**Beta-ketoacyl-[acyl-carrier-protein] synthase III N-terminal domain-containing protein (PP_3787) in Pseudomonas putida**

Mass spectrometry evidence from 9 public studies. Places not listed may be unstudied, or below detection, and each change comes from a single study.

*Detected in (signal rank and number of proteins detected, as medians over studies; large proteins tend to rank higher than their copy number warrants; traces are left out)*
- cultured cells; #470 of 2100 (8 studies, middle half 340 to 590)

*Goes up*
- Pseudomonas putida KT2440 CRISPRi strains engineered for isoprenol production | CRISPRi PP_0368+PP_0751+PP_4189 vs control strain | quantified only in 0368+0751+4189 (n=3)
- Pseudomonas putida KT2440 CRISPRi strains engineered for isoprenol production | CRISPRi PP_0751+PP_0815+PP_4189 vs control strain | quantified only in 0751+0815+4189 (n=3)
- Pseudomonas putida KT2440 CRISPRi strains engineered for isoprenol production | CRISPRi PP_0812+PP_0813 vs control strain | quantified only in 0812+0813 (n=3)
- Pseudomonas putida KT2440 CRISPRi strains engineered for isoprenol production | CRISPRi PP_0812+PP_0815+PP_4189 vs control strain | quantified only in 0812+0815+4189 (n=3)
- Pseudomonas putida KT2440 CRISPRi strains engineered for isoprenol production | CRISPRi PP_0814+PP_0815+PP_1506 vs control strain | quantified only in 0814+0815+1506 (n=3)
- Pseudomonas putida KT2440 cells | 50 uM PQQ vs DMSO, start-phase culture | 1.7-fold (n=4)

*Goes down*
- engineered Pseudomonas putida KT2440 strain grown in M9 minimal medium | L-malate added to D-alanine vs D-alanine alone | 19-fold (n=3)
- engineered Pseudomonas putida KT2440 strain grown in M9 minimal medium | p-coumarate added to D-alanine and L-malate vs D-alanine and L-malate alone | quantified only in alanine + malate (n=3)
- Pseudomonas putida KT2440 wild-type strain cultures | acetate vs glucose as carbon source | 5.6-fold (n=3)
- Pseudomonas putida KT2440 wild-type strain cultures | glucose with acetate vs glucose alone | 1.6-fold (n=3)
- cells of engineered Pseudomonas putida KT2440 strains | evolved strain LSM1 vs parental strain JE3692, both in glucose minimal medium | 11-fold (n=4)
- cells of engineered Pseudomonas putida KT2440 strains | evolved strain LSM1 vs parental strain JE3692, both in high sugar mixture medium | quantified only in Parental sugar mix (n=4)
- Pseudomonas putida KT2440 wild-type cells carrying plasmid pTE518 | 0.5 g/L isoprenol vs glucose | 1.8-fold (n=2)
- Pseudomonas putida KT2440 wild-type cells carrying plasmid pTE518 | 1 g/L isoprenol vs glucose | 2.5-fold (n=2)
- Pseudomonas putida KT2440 wild-type cells carrying plasmid pTE518 | 2 g/L isoprenol vs glucose | 1.8-fold (n=2)
- Pseudomonas putida KT2440 engineered strain 2595 | 48 h vs 8 h in tubes | 2.3-fold (n=3)
- rhamnolipid-producing Pseudomonas putida JAG1 (KT2440 derivative) cells grown in M9 mineral medium | acetate vs glucose as sole carbon source | 39-fold (n=5)